Chaetomium thermophilum 60S acidic ribosomal protein P2-like protein (CTHT_0009060)

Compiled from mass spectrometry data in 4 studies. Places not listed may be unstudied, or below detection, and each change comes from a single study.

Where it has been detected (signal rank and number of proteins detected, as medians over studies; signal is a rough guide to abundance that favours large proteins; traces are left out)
- cultured cells; rank 13 of 5000 (1 study)
- mycelium; rank 590 of 3700 (1 study)

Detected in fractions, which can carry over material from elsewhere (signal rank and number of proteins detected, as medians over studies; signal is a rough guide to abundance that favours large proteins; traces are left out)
- cultured cells, high-molecular-weight SEC fractions; rank 58 of 3000 (1 study)

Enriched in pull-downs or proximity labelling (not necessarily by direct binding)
- ribosome-pellet fraction of anti-FLAG pull-downs from Chaetomium thermophilum membranes; SND3-TwinStrep/CCDC47-FLAG pull-down vs wild-type control pull-down, both in the ribosome-pellet fraction: 2.1-fold (n=4)